Title: HSP70 Heat shock protein HSP70 in Candida albicans [P41797]

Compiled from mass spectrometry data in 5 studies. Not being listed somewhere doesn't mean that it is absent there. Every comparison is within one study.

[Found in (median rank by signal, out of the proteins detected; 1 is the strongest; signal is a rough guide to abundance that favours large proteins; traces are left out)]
cultured cells; no. 120 of 3600 (3 studies, 12 to 390)
bone marrow-derived macrophages (Mus musculus with Candida albicans); no. 230 of 9300 (1 study)

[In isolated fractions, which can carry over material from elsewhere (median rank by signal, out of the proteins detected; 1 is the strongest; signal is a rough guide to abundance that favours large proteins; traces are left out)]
biofilm, extracellular vesicles; no. 4 of 400 (1 study)

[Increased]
Lee medium vs YNB minimal medium [Candida albicans SC5314 cells]: 2.3x (n=4)
gid5 deletion vs wild type [Candida albicans cells]: 1.9x (n=3)
gid4 deletion vs wild type, before copper stress [Candida albicans cells]: 2.1x (n=3)
gid4 deletion vs wild type, 15 min copper stress [Candida albicans cells]: 2x (n=3)
gid4 deletion vs wild type, 60 min copper stress [Candida albicans cells]: 1.9x (n=2)